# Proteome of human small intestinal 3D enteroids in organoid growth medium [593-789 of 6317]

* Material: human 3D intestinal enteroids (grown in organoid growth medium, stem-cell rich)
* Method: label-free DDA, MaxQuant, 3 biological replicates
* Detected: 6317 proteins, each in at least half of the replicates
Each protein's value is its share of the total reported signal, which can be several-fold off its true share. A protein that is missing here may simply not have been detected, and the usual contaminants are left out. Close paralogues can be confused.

| Rank | Gene name | Accession | Name | Abundance (ppm) |
| --- | --- | --- | --- | --- |
| 593 | KHDRBS1 | Q07666 | KH domain-containing, RNA-binding, signal transduction-associated protein 1 | 300 |
| 594 | NAPRT | Q6XQN6 | Nicotinate phosphoribosyltransferase | 300 |
| 595 | NASP | P49321 | Nuclear autoantigenic sperm protein | 300 |
| 596 | ACTR2 | P61160 | Actin-related protein 2 | 290 |
| 597 | SEPTIN7 | Q16181 | Septin-7 | 290 |
| 598 | ACAT1 | P24752 | Acetyl-CoA acetyltransferase, mitochondrial | 290 |
| 599 | CPT1A | P50416 | Carnitine O-palmitoyltransferase 1, liver isoform | 290 |
| 600 | CDH1 | P12830 | Cadherin-1 | 290 |
| 601 | NOP56 | O00567 | Nucleolar protein 56 | 290 |
| 602 | APRT | P07741 | Adenine phosphoribosyltransferase | 290 |
| 603 | AGPS | O00116 | Alkyldihydroxyacetonephosphate synthase, peroxisomal | 290 |
| 604 | CALU | O43852 | Calumenin | 290 |
| 605 | A0A1W2PNV4 | A0A1W2PNV4 | Actin-related protein 2/3 complex subunit 1A | 290 |
| 606 | RPL31 | P62899 | Large ribosomal subunit protein eL31 | 290 |
| 607 | PPP2CB | P62714 | Serine/threonine-protein phosphatase 2A catalytic subunit beta isoform | 290 |
| 608 | SSRP1 | Q08945 | FACT complex subunit SSRP1 | 290 |
| 609 | RPS24 | P62847 | Small ribosomal subunit protein eS24 | 290 |
| 610 | UQCRFS1/UQCRFS1P1 | P47985 | Cytochrome b-c1 complex subunit Rieske, mitochondrial | 290 |
| 611 | KHSRP | Q92945 | Far upstream element-binding protein 2 | 290 |
| 612 | ATAD3A | Q9NVI7 | ATPase family AAA domain-containing protein 3A | 290 |
| 613 | DPP3 | Q9NY33 | Dipeptidyl peptidase 3 | 290 |
| 614 | RAB2A | P61019 | Ras-related protein Rab-2A | 290 |
| 615 | XPNPEP1 | Q9NQW7 | Xaa-Pro aminopeptidase 1 | 290 |
| 616 | CTTN | Q14247 | Src substrate cortactin | 290 |
| 617 | ABCC3 | O15438 | ATP-binding cassette sub-family C member 3 | 290 |
| 618 | ENO2 | P09104 | Gamma-enolase | 290 |
| 619 | POF1B | Q8WVV4 | Protein POF1B | 290 |
| 620 | PSMD13 | Q9UNM6 | 26S proteasome non-ATPase regulatory subunit 13 | 280 |
| 621 | STT3A | P46977 | Dolichyl-diphosphooligosaccharide--protein glycosyltransferase subunit STT3A | 280 |
| 622 | NNT | Q13423 | NAD(P) transhydrogenase, mitochondrial | 280 |
| 623 | CMPK1 | P30085 | UMP-CMP kinase | 280 |
| 624 | RAB10 | P61026 | Ras-related protein Rab-10 | 280 |
| 625 | MAP4 | P27816 | Microtubule-associated protein 4 | 280 |
| 626 | PRPF19 | Q9UMS4 | Pre-mRNA-processing factor 19 | 280 |
| 627 | G3BP1 | Q13283 | Ras GTPase-activating protein-binding protein 1 | 280 |
| 628 | SUPT16H | Q9Y5B9 | FACT complex subunit SPT16 | 280 |
| 629 | RAB14 | P61106 | Ras-related protein Rab-14 | 280 |
| 630 | RAP1B/RAP1BL | P61224 | Ras-related protein Rap-1b | 280 |
| 631 | ZNF226/ZNF234 | Q9NYT6 | Zinc finger protein 226 | 280 |
| 632 | NOP58 | Q9Y2X3 | Nucleolar protein 58 | 280 |
| 633 | ACSL3 | O95573 | Fatty acid CoA ligase Acsl3 | 280 |
| 634 | SARS1 | P49591 | Serine--tRNA ligase, cytoplasmic | 280 |
| 635 | HINT1 | P49773 | Adenosine 5'-monophosphoramidase HINT1 | 280 |
| 636 | SLC3A2 | P08195 | Amino acid transporter heavy chain SLC3A2 | 280 |
| 637 | CCAR2 | Q8N163 | Cell cycle and apoptosis regulator protein 2 | 280 |
| 638 | PCK2 | Q16822 | Phosphoenolpyruvate carboxykinase [GTP], mitochondrial | 270 |
| 639 | LAP3 | P28838 | Cytosol aminopeptidase | 270 |
| 640 | H2AC21 | Q8IUE6 | Histone H2A type 2-B | 270 |
| 641 | M0QYT0 | M0QYT0 | RRM domain-containing protein | 270 |
| 642 | TMED10 | P49755 | Transmembrane emp24 domain-containing protein 10 | 270 |
| 643 | GGH | Q92820 | Gamma-glutamyl hydrolase | 270 |
| 644 | GNB2 | P62879 | Guanine nucleotide-binding protein G(I)/G(S)/G(T) subunit beta-2 | 270 |
| 645 | PSMC4 | P43686 | 26S proteasome regulatory subunit 6B | 270 |
| 646 | NONO | Q15233 | Non-POU domain-containing octamer-binding protein | 270 |
| 647 | HNRNPDL | O14979 | Heterogeneous nuclear ribonucleoprotein D-like | 270 |
| 648 | CYP51A1 | Q16850 | Lanosterol 14-alpha demethylase | 270 |
| 649 | HNRNPH3 | P31942 | Heterogeneous nuclear ribonucleoprotein H3 | 270 |
| 650 | ADH5 | P11766 | Alcohol dehydrogenase class-3 | 270 |
| 651 | EFHD2 | Q96C19 | EF-hand domain-containing protein D2 | 270 |
| 652 | PSMC1 | P62191 | 26S proteasome regulatory subunit 4 | 270 |
| 653 | RTN4 | Q9NQC3 | Reticulon-4 | 270 |
| 654 | ATP5MF | P56134 | ATP synthase F(0) complex subunit f, mitochondrial | 260 |
| 655 | CYC1 | P08574 | Cytochrome c1, heme protein, mitochondrial | 260 |
| 656 | SF3B2 | Q13435 | Splicing factor 3B subunit 2 | 260 |
| 657 | RPL15 | P61313 | Large ribosomal subunit protein eL15 | 260 |
| 658 | NOMO2/NOMO3 | Q5JPE7 | BOS complex subunit NOMO2 | 260 |
| 659 | PSMA5 | P28066 | Proteasome subunit alpha type-5 | 260 |
| 660 | ME2 | P23368 | NAD-dependent malic enzyme, mitochondrial | 260 |
| 661 | SNRPD3 | P62318 | Small nuclear ribonucleoprotein Sm D3 | 260 |
| 662 | CYP2S1 | Q96SQ9 | Cytochrome P450 2S1 | 260 |
| 663 | NIPSNAP1 | Q9BPW8 | Protein NipSnap homolog 1 | 260 |
| 664 | PRPS2 | P11908 | Ribose-phosphate pyrophosphokinase 2 | 260 |
| 665 | ST13/ST13P5/ST13P4 | P50502 | Hsc70-interacting protein | 260 |
| 666 | GOLGB1 | Q14789 | Golgin subfamily B member 1 | 260 |
| 667 | PSMA4 | P25789 | Proteasome subunit alpha type-4 | 260 |
| 668 | TMPO | P42166 | Lamina-associated polypeptide 2, isoform alpha | 260 |
| 669 | SURF4 | O15260 | Surfeit locus protein 4 | 260 |
| 670 | UBE2I | P63279 | SUMO-conjugating enzyme UBC9 | 250 |
| 671 | CYFIP2 | Q96F07 | Cytoplasmic FMR1-interacting protein 2 | 250 |
| 672 | SRP72 | O76094 | Signal recognition particle subunit SRP72 | 250 |
| 673 | ACADS | P16219 | Short-chain specific acyl-CoA dehydrogenase, mitochondrial | 250 |
| 674 | ACAA1 | P09110 | 3-ketoacyl-CoA thiolase, peroxisomal | 250 |
| 675 | HSD17B10 | Q99714 | 3-hydroxyacyl-CoA dehydrogenase type-2 | 250 |
| 676 | FKBP3 | Q00688 | Peptidyl-prolyl cis-trans isomerase FKBP3 | 250 |
| 677 | AP1B1 | Q10567 | AP-1 complex subunit beta-1 | 250 |
| 678 | KRT20 | P35900 | Keratin, type I cytoskeletal 20 | 250 |
| 679 | BZW1 | Q7L1Q6 | eIF5-mimic protein 2 | 250 |
| 680 | TOP1 | P11387 | DNA topoisomerase 1 | 250 |
| 681 | HP1BP3 | Q5SSJ5 | Heterochromatin protein 1-binding protein 3 | 250 |
| 682 | SNRNP70 | P08621 | U1 small nuclear ribonucleoprotein 70 kDa | 250 |
| 683 | MRPS26 | Q9BYN8 | Small ribosomal subunit protein mS26 | 250 |
| 684 | RPL36 | Q9Y3U8 | Large ribosomal subunit protein eL36 | 250 |
| 685 | AQP5 | P55064 | Aquaporin-5 | 250 |
| 686 | CAD | P27708 | Multifunctional protein CAD | 250 |
| 687 | CAPZA1 | P52907 | F-actin-capping protein subunit alpha-1 | 250 |
| 688 | TICAM2/TMED7 | Q86XR7 | TIR domain-containing adapter molecule 2 | 250 |
| 689 | NDUFV1 | P49821 | NADH dehydrogenase [ubiquinone] flavoprotein 1, mitochondrial | 250 |
| 690 | SRSF3 | P84103 | Serine/arginine-rich splicing factor 3 | 240 |
| 691 | ALDH9A1 | P49189 | 4-trimethylaminobutyraldehyde dehydrogenase | 240 |
| 692 | TMOD3 | Q9NYL9 | Tropomodulin-3 | 240 |
| 693 | SRP14 | P37108 | Signal recognition particle 14 kDa protein | 240 |
| 694 | PRMT5 | O14744 | Protein arginine N-methyltransferase 5 | 240 |
| 695 | HIBCH | Q6NVY1 | 3-hydroxyisobutyryl-CoA hydrolase, mitochondrial | 240 |
| 696 | RPL32 | P62910 | Large ribosomal subunit protein eL32 | 240 |
| 697 | UBQLN1 | Q9UMX0 | Ubiquilin-1 | 240 |
| 698 | CD9 | P21926 | CD9 antigen | 240 |
| 699 | CTSB | P07858 | Cathepsin B | 240 |
| 700 | SERPINH1 | P50454 | Serpin H1 | 240 |
| 701 | LETM1 | O95202 | Mitochondrial proton/calcium exchanger protein | 240 |
| 702 | DGKA | P23743 | Diacylglycerol kinase alpha | 240 |
| 703 | ATP5PD | O75947 | ATP synthase peripheral stalk subunit d, mitochondrial | 240 |
| 704 | OPTN | Q96CV9 | Optineurin | 240 |
| 705 | RBM14 | Q96PK6 | RNA-binding protein 14 | 240 |
| 706 | EIF3E | P60228 | Eukaryotic translation initiation factor 3 subunit E | 240 |
| 707 | RAC1/RAC3 | P63000 | Ras-related C3 botulinum toxin substrate 1 | 240 |
| 708 | LRP1 | Q07954 | Prolow-density lipoprotein receptor-related protein 1 | 240 |
| 709 | EPS8L2 | Q9H6S3 | Epidermal growth factor receptor kinase substrate 8-like protein 2 | 240 |
| 710 | SLK | Q9H2G2 | STE20-like serine/threonine-protein kinase | 240 |
| 711 | FEN1 | P39748 | Flap endonuclease 1 | 230 |
| 712 | ECI2 | O75521 | Enoyl-CoA delta isomerase 2 | 230 |
| 713 | USO1 | O60763 | General vesicular transport factor p115 | 230 |
| 714 | PSMD6 | Q15008 | 26S proteasome non-ATPase regulatory subunit 6 | 230 |
| 715 | EPS8L3 | Q8TE67 | Epidermal growth factor receptor kinase substrate 8-like protein 3 | 230 |
| 716 | ABCE1 | P61221 | ATP-binding cassette sub-family E member 1 | 230 |
| 717 | SEC22B | O75396 | Vesicle-trafficking protein SEC22b | 230 |
| 718 | CORO1C | Q9ULV4 | Coronin-1C | 230 |
| 719 | DIAPH1 | O60610 | Protein diaphanous homolog 1 | 230 |
| 720 | LMAN2 | Q12907 | Vesicular integral-membrane protein VIP36 | 230 |
| 721 | EIF3L | Q9Y262 | Eukaryotic translation initiation factor 3 subunit L | 230 |
| 722 | ABCF1 | Q8NE71 | ATP-binding cassette sub-family F member 1 | 230 |
| 723 | HDGF | P51858 | Hepatoma-derived growth factor | 230 |
| 724 | MARCKS | P29966 | Myristoylated alanine-rich C-kinase substrate | 230 |
| 725 | PRMT1 | Q99873 | Protein arginine N-methyltransferase 1 | 230 |
| 726 | FUS | P35637 | RNA-binding protein FUS | 230 |
| 727 | SKP1 | P63208 | S-phase kinase-associated protein 1 | 230 |
| 728 | VAPB | O95292 | Vesicle-associated membrane protein-associated protein B/C | 230 |
| 729 | PSMD12 | O00232 | 26S proteasome non-ATPase regulatory subunit 12 | 230 |
| 730 | RBMX | P38159 | RNA-binding motif protein, X chromosome | 230 |
| 731 | CYB5A | P00167 | Cytochrome b5 | 230 |
| 732 | MCM2 | P49736 | DNA replication licensing factor MCM2 | 230 |
| 733 | DYNLL2 | Q96FJ2 | Dynein light chain 2, cytoplasmic | 230 |
| 734 | RPS10 | P46783 | Small ribosomal subunit protein eS10 | 230 |
| 735 | DLAT | P10515 | Dihydrolipoyllysine-residue acetyltransferase component of pyruvate dehydrogenase complex, mitochondrial | 230 |
| 736 | CHD4 | Q14839 | Chromodomain-helicase-DNA-binding protein 4 | 230 |
| 737 | CD44 | P16070 | CD44 antigen | 230 |
| 738 | NSDHL | Q15738 | Sterol-4-alpha-carboxylate 3-dehydrogenase, decarboxylating | 230 |
| 739 | HSDL2 | Q6YN16 | Hydroxysteroid dehydrogenase-like protein 2 | 220 |
| 740 | SNRPD2 | P62316 | Small nuclear ribonucleoprotein Sm D2 | 220 |
| 741 | SNRPD1 | P62314 | Small nuclear ribonucleoprotein Sm D1 | 220 |
| 742 | AP2A1 | O95782 | AP-2 complex subunit alpha-1 | 220 |
| 743 | TPM1 | P09493 | Tropomyosin alpha-1 chain | 220 |
| 744 | LBR | Q14739 | Delta(14)-sterol reductase LBR | 220 |
| 745 | MAPRE1 | Q15691 | Microtubule-associated protein RP/EB family member 1 | 220 |
| 746 | ATP5MG | O75964 | ATP synthase F(0) complex subunit g, mitochondrial | 220 |
| 747 | IDH3A | P50213 | Isocitrate dehydrogenase [NAD] subunit alpha, mitochondrial | 220 |
| 748 | RANBP1 | P43487 | Ran-specific GTPase-activating protein | 220 |
| 749 | CASK | A0A2U3TZN6 | Peripheral plasma membrane protein CASK | 220 |
| 750 | ALYREF | Q86V81 | THO complex subunit 4 | 220 |
| 751 | CAPG | P40121 | Macrophage-capping protein | 220 |
| 752 | GLG1 | Q92896 | Golgi apparatus protein 1 | 220 |
| 753 | DDX21 | Q9NR30 | Nucleolar RNA helicase 2 | 220 |
| 754 | DEK | P35659 | Protein DEK | 220 |
| 755 | TJP2 | Q9UDY2 | Tight junction protein 2 | 220 |
| 756 | FLII | Q13045 | Protein flightless-1 homolog | 220 |
| 757 | LRRFIP1 | Q32MZ4 | Leucine-rich repeat flightless-interacting protein 1 | 220 |
| 758 | RPS27L | Q71UM5 | Ribosomal protein eS27-like | 220 |
| 759 | ATP6V1A | P38606 | V-type proton ATPase catalytic subunit A | 220 |
| 760 | RPL35 | P42766 | Large ribosomal subunit protein uL29 | 220 |
| 761 | SPAG1 | Q07617 | Sperm-associated antigen 1 | 210 |
| 762 | HSPA4L | O95757 | Heat shock 70 kDa protein 4L | 210 |
| 763 | HNRNPH2 | P55795 | Heterogeneous nuclear ribonucleoprotein H2 | 210 |
| 764 | TSPAN8 | P19075 | Tetraspanin-8 | 210 |
| 765 | RAD23B | P54727 | UV excision repair protein RAD23 homolog B | 210 |
| 766 | RPS6KA1 | Q15418 | Ribosomal protein S6 kinase alpha-1 | 210 |
| 767 | TNPO1 | Q92973 | Transportin-1 | 210 |
| 768 | ERMP1 | Q7Z2K6 | Endoplasmic reticulum metallopeptidase 1 | 210 |
| 769 | FABP5 | Q01469 | Fatty acid-binding protein 5 | 210 |
| 770 | PPP2R2A | P63151 | Serine/threonine-protein phosphatase 2A 55 kDa regulatory subunit B alpha isoform | 210 |
| 771 | NDUFA9 | Q16795 | NADH dehydrogenase [ubiquinone] 1 alpha subcomplex subunit 9, mitochondrial | 210 |
| 772 | MGST3 | O14880 | Glutathione S-transferase 3, mitochondrial | 210 |
| 773 | UBE2D3 | P61077 | Ubiquitin-conjugating enzyme E2 D3 | 210 |
| 774 | GATD3 | H7C2G3 | Glutamine amidotransferase class 1 domain containing 3 | 210 |
| 775 | SF3A1 | Q15459 | Splicing factor 3A subunit 1 | 210 |
| 776 | TMED2 | Q15363 | Transmembrane emp24 domain-containing protein 2 | 210 |
| 777 | ARPC4 | P59998 | Actin-related protein 2/3 complex subunit 4 | 210 |
| 778 | YWHAH | Q04917 | 14-3-3 protein eta | 210 |
| 779 | ACACA | Q13085 | Acetyl-CoA carboxylase 1 | 210 |
| 780 | NACA | Q13765 | Nascent polypeptide-associated complex subunit alpha | 210 |
| 781 | MCM7 | P33993 | DNA replication licensing factor MCM7 | 210 |
| 782 | TOMM70 | O94826 | Mitochondrial import receptor subunit TOM70 | 210 |
| 783 | ILVBL | A1L0T0 | 2-hydroxyacyl-CoA lyase 2 | 210 |
| 784 | HEXA | P06865 | Beta-hexosaminidase subunit alpha | 210 |
| 785 | HACD3 | Q9P035 | Very-long-chain (3R)-3-hydroxyacyl-CoA dehydratase 3 | 210 |
| 786 | ITGA3 | P26006 | Integrin alpha-3 | 210 |
| 787 | INTS1 | Q8N201 | Integrator complex subunit 1 | 210 |
| 788 | GTF2I | P78347 | General transcription factor II-I | 210 |
| 789 | GLOD4 | Q9HC38 | Glyoxalase domain-containing protein 4 | 200 |